H1-1 (Histone H1.1) in Mus musculus [P43275] (entries 1 to 246 of 492)

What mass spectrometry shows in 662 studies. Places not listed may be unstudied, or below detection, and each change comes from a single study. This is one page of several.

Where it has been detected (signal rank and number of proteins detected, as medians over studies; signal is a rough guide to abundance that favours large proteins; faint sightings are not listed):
- spermatocytes	no. 7 of 7000 (1 study)
- spinal cord macrophages	no. 8 of 8400 (1 study)
- bone marrow pro/pre-B cells	no. 7 of 4200 (1 study)
- splenic marginal zone B cells	no. 13 of 4900 (1 study)
- marginal zone B cells	no. 13 of 4900 (1 study)
- hematopoietic progenitor cells	no. 16 of 6600 (1 study)
- thymus	no. 19 of 7900 (2 studies, 15 to 23)
- blood myeloid cells	no. 19 of 6000 (1 study)
- Paneth cells	no. 20 of 4600 (1 study)
- naive CD8+ T cells	no. 22 of 4700 (2 studies, 11 to 34)
- preMegE bone marrow progenitors	no. 23 of 4200 (1 study)
- Paneth cells (Mus musculus with Salmonella enterica)	no. 24 of 4600 (1 study)
- B cells	no. 26 of 4700 (2 studies, 24 to 27)
- spleen B cells	no. 30 of 5900 (2 studies, 23 to 37)
- lineage-negative bone marrow cells	no. 26 of 4000 (1 study)
- T cells	no. 32 of 5100 (4 studies, 15 to 250)
- bone marrow stromal cells	no. 15 of 800 (1 study)
- natural killer cells	no. 38 of 4600 (2 studies, 24 to 52)
- round spermatids	no. 46 of 6100 (2 studies, 31 to 60)
- liver-recruited macrophages	no. 41 of 4600 (1 study)
- bone marrow monocytes	no. 51 of 4100 (1 study)
- inhibitory forebrain neurons	no. 50 of 3800 (1 study)
- preCFU-E bone marrow progenitors	no. 56 of 4400 (1 study)
- splenic red pulp macrophages	no. 73 of 6400 (1 study)
- bone marrow	no. 47 of 2600 (5 studies, 25 to 1700)
- kidney abscess (Mus musculus with Staphylococcus aureus)	no. 42 of 2100 (1 study)
- splenic CD4+ T cells	no. 39 of 1700 (1 study)
- BMA3.1A7 cells	no. 72 of 5500 (1 study)
- colon crypt stem cells	no. 39 of 1600 (1 study)
- cortical GFP-negative cells	no. 64 of 3900 (2 studies, 59 to 69)
- colon absorptive progenitor cells	no. 43 of 1600 (1 study)
- kidney glomerulus	no. 100 of 8800 (1 study)
- cone photoreceptors	no. 40 of 1100 (1 study)
- intestinal dendritic cells	no. 29 of 580 (1 study)
- leukemia stem cells	no. 94 of 6100 (2 studies, 77 to 110)
- LSK hematopoietic stem and progenitor cells	no. 48 of 1500 (1 study)
- cultured microglia	no. 100 of 7000 (1 study)
- peritoneal exudate cells	no. 86 of 4700 (1 study)
- muscle stem cells	no. 97 of 5900 (2 studies, 72 to 120)
- hematopoietic stem cells	no. 52 of 1500 (3 studies, 43 to 80)
- activated B cells	no. 120 of 7800 (2 studies, 61 to 180)
- fetal liver HSPCs	no. 85 of 3800 (1 study)
- spermatogonia	no. 110 of 5900 (2 studies, 60 to 160)
- mast cells	no. 120 of 6600 (1 study)
- cytotoxic T cells	no. 120 of 6600 (5 studies, 78 to 210)
- MEF cells	no. 110 of 5100 (1 study)
- CD8+ T cells	no. 130 of 6500 (15 studies, middle half 77 to 500)
- colon secretory progenitor cells	no. 57 of 1100 (1 study)
- Neuro-2a cells	no. 120 of 5200 (4 studies, 11 to 990)
- colon enterocytes	no. 66 of 1500 (1 study)
- CGR8 cells	no. 130 of 6000 (1 study)
- blood progenitor cells	no. 160 of 8300 (1 study)
- mIMCD-3 cells	no. 120 of 4700 (1 study)
- cortical thymic epithelial cells	no. 98 of 2900 (1 study)
- testis	no. 140 of 5200 (9 studies, middle half 100 to 200)
- abscess interface (Mus musculus with Staphylococcus aureus)	no. 92 of 2200 (1 study)
- cortical cultures (Mus musculus with Human alphaherpesvirus 1)	no. 130 of 4100 (1 study)
- neural retina	no. 160 of 6200 (2 studies, 46 to 270)
- colon tuft cells	no. 59 of 830 (1 study)
- cortical projection neurons	no. 79 of 1400 (1 study)
- Hepa 1-6 cells	no. 180 of 7800 (1 study)
- GT1-7 cells	no. 130 of 3700 (1 study)
- Th17 cells	no. 150 of 4600 (2 studies, 140 to 160)
- RAW264.7 cells	no. 160 of 4900 (5 studies, 69 to 430)
- RAW264.7 cells (Mus musculus with Streptococcus suis)	no. 120 of 2800 (1 study)
- cortical cultures	no. 120 of 2700 (2 studies, 59 to 180)
- head	no. 180 of 5800 (1 study)
- γδT17 cells	no. 180 of 6100 (1 study)
- pre-B cells	no. 130 of 3000 (2 studies, 120 to 140)
- glomerulus	no. 160 of 4200 (5 studies, 27 to 820)
- peritoneal macrophages	no. 200 of 6800 (1 study)
- embryonic stem cells	no. 170 of 4900 (26 studies, middle half 79 to 410)
- LM3 cells	no. 200 of 5800 (1 study)
- pluripotent stem cells	no. 220 of 7000 (1 study)
- intestinal epithelial cells	no. 240 of 7300 (1 study)
- spinal cord stem cell cultures	no. 200 of 4900 (1 study)
- spleen	no. 240 of 6600 (11 studies, middle half 38 to 580)
- induced regulatory T cells	no. 180 of 3800 (1 study)
- cecal submucosal edema	no. 140 of 2100 (1 study)
- Hoxb8-derived neutrophils	no. 190 of 3900 (1 study)
- intestinal organoids	no. 210 of 4600 (3 studies, 65 to 510)
- RIL-175 cells	no. 140 of 1900 (1 study)
- glomerular endothelial cells	no. 200 of 4000 (1 study)
- gastric epithelial cells	no. 210 of 4400 (1 study)
- primary myoblasts	no. 230 of 5000 (2 studies, 170 to 280)
- ileum (Mus musculus with Schistosoma mansoni)	no. 110 of 1100 (1 study)
- colon (Mus musculus with Citrobacter rodentium)	no. 230 of 4700 (1 study)
- CD4+ T cells	no. 280 of 6100 (9 studies, middle half 110 to 690)
- T-cell blasts	no. 230 of 4100 (1 study)
- forepaw	no. 210 of 3500 (1 study)
- J774A.1 cells	no. 280 of 5900 (1 study)
- back skin	no. 220 of 3600 (1 study)
- tail tendon	no. 180 of 2300 (1 study)
- macrophages	no. 280 of 5500 (2 studies, 190 to 360)
- MutuDC cells	no. 300 of 6400 (1 study)
- gastruloids	no. 270 of 5000 (1 study)
- cardiac outflow tract	no. 300 of 6200 (1 study)
- preosteoclasts	no. 290 of 5600 (1 study)
- posterior presomitic mesoderm	no. 340 of 7400 (1 study)
- pancreatic epithelial cells	no. 290 of 5400 (1 study)
- Hoxb8 progenitor cells	no. 280 of 4800 (1 study)
- mesangial cells	no. 240 of 3500 (1 study)
- pancreatic cancer cells	no. 350 of 7100 (1 study)
- AML cells	no. 320 of 5600 (1 study)
- large intestine	no. 370 of 7300 (1 study)
- skin	no. 310 of 5100 (2 studies)
- Hoxb8-derived macrophages	no. 310 of 5100 (2 studies, 160 to 470)
- Hoxb8-FL cells	no. 220 of 2600 (1 study)
- bone marrow neutrophils	no. 270 of 3700 (4 studies, 100 to 570)
- rod photoreceptors	no. 140 of 1100 (1 study)
- blastocyst	no. 300 of 4200 (5 studies, 260 to 380)
- anterior presomitic mesoderm	no. 400 of 7500 (1 study)
- retinal progenitor cells	no. 330 of 4700 (1 study)
- bone marrow inflammatory monocytes	no. 390 of 6700 (1 study)
- lens	no. 270 of 3100 (2 studies, 200 to 340)
- pancreatic cancer organoids	no. 350 of 5100 (1 study)
- cornea	no. 160 of 1000 (2 studies, 32 to 280)
- osteoclasts	no. 290 of 3400 (1 study)
- bone marrow myeloid cells	no. 91 of 300 (1 study)
- NSC-34 cells	no. 420 of 6300 (1 study)
- blood basophils	no. 330 of 3700 (1 study)
- bone marrow-derived macrophages	no. 370 of 4300 (12 studies, middle half 250 to 720)
- somites	no. 500 of 7500 (1 study)
- intestine	no. 520 of 7600 (3 studies, 420 to 3000)
- embryonic cerebral cortex	no. 470 of 6200 (2 studies, 460 to 480)
- Ba/F3 cells	no. 400 of 4300 (2 studies, 140 to 650)
- colon epithelial cells	no. 440 of 4700 (5 studies, 230 to 1700)
- colon epithelium (Mus musculus with Citrobacter rodentium)	no. 520 of 6300 (1 study)
- colon	no. 410 of 3700 (10 studies, middle half 250 to 540)
- cecal contents (microbial community with Mus musculus)	no. 290 of 1800 (1 study)
- neural stem cells	no. 410 of 3600 (4 studies, 160 to 620)
- stomach	no. 610 of 7700 (3 studies, 320 to 1700)
- spinal cord neural stem cells	no. 510 of 5400 (1 study)
- cecum	no. 460 of 4200 (1 study)
- circle of Willis	no. 440 of 4000 (1 study)
- cerebellum	no. 420 of 3500 (10 studies, middle half 220 to 1200)
- primary neurons	no. 690 of 9200 (1 study)
- lung	no. 550 of 5700 (17 studies, middle half 310 to 1100)
- tenocytes	no. 580 of 6200 (1 study)
- kidney cortex	no. 310 of 1800 (1 study)
- small intestine	no. 570 of 6000 (2 studies, 260 to 880)
- microglia	no. 580 of 6000 (9 studies, middle half 480 to 840)
- bone marrow-derived dendritic cells	no. 410 of 2900 (2 studies, 220 to 600)
- embryonic fibroblasts	no. 560 of 5300 (24 studies, middle half 320 to 960)
- bone marrow-derived macrophages (Mus musculus with Mycobacterium avium)	no. 360 of 2100 (1 study)
- humerus	no. 120 of 240 (1 study)
- lung neutrophils	no. 510 of 4000 (2 studies, 160 to 870)
- monocytic MDSCs	no. 350 of 1900 (1 study)
- lung tumor-derived cells	no. 350 of 1800 (1 study)
- naive CD4+ T cells	no. 400 of 2300 (2 studies, 40 to 760)
- glomeruli	no. 820 of 9700 (1 study)
- retina	no. 470 of 3000 (16 studies, middle half 78 to 760)
- kidney tubules	no. 660 of 6100 (2 studies, 500 to 820)
- cortical neurons	no. 610 of 5200 (8 studies, middle half 120 to 850)
- bEnd.3 cells	no. 630 of 5300 (2 studies, 220 to 1000)
- distal colon	no. 690 of 6000 (1 study)
- CLU177 cells	no. 570 of 4100 (1 study)
- cortical neurons (Mus musculus with West Nile virus)	no. 630 of 4800 (1 study)
- proximal colon	no. 730 of 5900 (1 study)
- dendritic cells	no. 220 of 560 (1 study)
- muscle satellite cells	no. 500 of 2700 (1 study)
- adipose tissue	no. 790 of 6500 (1 study)
- EpH4 cells	no. 420 of 1800 (1 study)
- lung tumor	no. 710 of 5000 (2 studies, 190 to 1200)
- fibroblasts	no. 800 of 6400 (2 studies, 56 to 1500)
- cortico-hippocampal neurons	no. 650 of 4000 (1 study)
- colonic mucus	no. 400 of 1500 (1 study)
- neural progenitor cells	no. 500 of 2400 (3 studies, 83 to 690)
- neuroblastoma tumor	no. 950 of 8200 (2 studies, 59 to 1800)
- pelvis	no. 830 of 6100 (1 study)
- dorsal root ganglion macrophages	no. 460 of 1900 (1 study)
- cardiac endothelial cells	no. 500 of 2100 (1 study)
- peritoneal mast cells	no. 740 of 4700 (1 study)
- ovary	no. 900 of 6900 (2 studies, 740 to 1100)
- synovial fluid	no. 480 of 2000 (1 study)
- brain endothelial cells	no. 760 of 4900 (4 studies, 590 to 2200)
- MIN6 cells	no. 1000 of 8300 (1 study)
- granulosa cells	no. 650 of 3200 (1 study)
- olfactory bulb	no. 660 of 3200 (2 studies, 160 to 1200)
- NIH-3T3 cells	no. 820 of 4900 (7 studies, 130 to 1700)
- immortalized macrophages	no. 520 of 1900 (1 study)
- sublingual gland	no. 730 of 3900 (1 study)
- pancreas	no. 1000 of 7400 (2 studies, 160 to 1900)
- bone marrow-derived dendritic cells (Mus musculus with Murine coronavirus)	no. 610 of 2600 (1 study)
- jejunum	no. 740 of 3600 (3 studies, 350 to 790)
- activated T cells	no. 580 of 2300 (1 study)
- forebrain	no. 1100 of 7600 (1 study)
- mixed forebrain culture	no. 710 of 3300 (1 study)
- lymph node T cells	no. 1100 of 7000 (1 study)
- alveolar macrophages	no. 820 of 4000 (1 study)
- alveolar type 2 cells	no. 790 of 3700 (1 study)
- calvarial osteoblasts	no. 910 of 4800 (1 study)
- femur	no. 810 of 3700 (2 studies, 720 to 910)
- hepatoma cells	no. 1200 of 8600 (1 study)
- calvaria	no. 930 of 4600 (1 study)
- forearm bone	no. 1100 of 6400 (1 study)
- ileum	no. 560 of 1600 (3 studies, 110 to 790)
- pancreatic islets	no. 1100 of 5900 (5 studies, 460 to 5800)
- tendon	no. 780 of 3000 (2 studies, 370 to 1200)
- LLC cells	no. 1100 of 5500 (1 study)
- small intestine epithelium	no. 970 of 4200 (2 studies, 220 to 1700)
- brainstem	no. 860 of 3300 (1 study)
- cerebrospinal fluid	no. 700 of 2200 (1 study)
- kidney medullary cells	no. 980 of 4200 (1 study)
- prostate	no. 860 of 3100 (2 studies, 610 to 1100)
- late 2-cell embryo	no. 1100 of 5200 (2 studies, 1100 to 1200)
- cardiomyocytes	no. 1200 of 5800 (2 studies, 880 to 1500)
- liver endothelial cells	no. 1000 of 4100 (1 study)
- gonadal white adipocytes	no. 1400 of 7600 (1 study)
- hippocampal neurons	no. 1400 of 7300 (2 studies, 900 to 1800)
- AML12 cells	no. 1000 of 4100 (3 studies, 760 to 2600)
- E0771 cells	no. 1200 of 6000 (1 study)
- morula	no. 950 of 3500 (2 studies, 870 to 1000)
- mammary tumor cells	no. 860 of 2800 (2 studies, 190 to 1500)
- nucleus pulposus	no. 1100 of 4300 (1 study)
- KPK cells	no. 1000 of 3700 (1 study)
- intestinal crypts	no. 1000 of 3800 (2 studies, 64 to 2000)
- small cell lung cancer cells	no. 1300 of 5700 (1 study)
- KP-1 cells	no. 1000 of 3600 (1 study)
- right atrium	no. 1300 of 5500 (2 studies, 880 to 1600)
- gonadal adipose tissue	no. 1400 of 6400 (1 study)
- liver sinusoidal endothelial cells	no. 1400 of 6500 (1 study)
- mammary xenograft tumor (Homo sapiens with Mus musculus)	no. 1600 of 8100 (1 study)
- visceral adipose tissue	no. 1400 of 6300 (2 studies, 580 to 2200)
- subcutaneous white adipose tissue	no. 1400 of 6100 (3 studies, 500 to 1900)
- cornea (Mus musculus with Homo sapiens)	no. 510 of 830 (1 study)
- frontal cortex	no. 1200 of 4200 (1 study)
- 8-cell embryo	no. 1200 of 3900 (2 studies, 1100 to 1300)
- left atrium	no. 1400 of 5300 (2 studies, 920 to 1900)
- subcutaneous adipose tissue	no. 1500 of 6200 (2 studies, 790 to 2300)
- brown adipose tissue	no. 1400 of 4600 (9 studies, middle half 1100 to 2000)
- C2C12 cells	no. 1600 of 6100 (2 studies, 1300 to 1900)
- 4-cell embryo	no. 1200 of 3600 (2 studies, 1100 to 1300)
- cochlea	no. 730 of 1300 (1 study)
- kidney	no. 1600 of 5800 (18 studies, middle half 1300 to 2500)
- thoracic aorta	no. 1800 of 7900 (1 study)
- embryo	no. 1600 of 5400 (2 studies, 230 to 2900)
- epididymal white adipose tissue	no. 1600 of 5500 (4 studies, 140 to 3900)
- skeletal muscle	no. 1300 of 3700 (10 studies, middle half 390 to 2300)
- heart	no. 1400 of 4100 (21 studies, middle half 870 to 1800)
- brain	no. 1700 of 6000 (22 studies, middle half 720 to 2500)
- ear dermis	no. 990 of 2000 (1 study)
- flexor digitorum brevis muscle	no. 930 of 1700 (1 study)
- liver	no. 1700 of 5300 (58 studies, middle half 1200 to 2400)
- left ventricle	no. 1600 of 4900 (4 studies, 1300 to 2600)
- cerebral cortex	no. 1900 of 6600 (7 studies, 8 to 4000)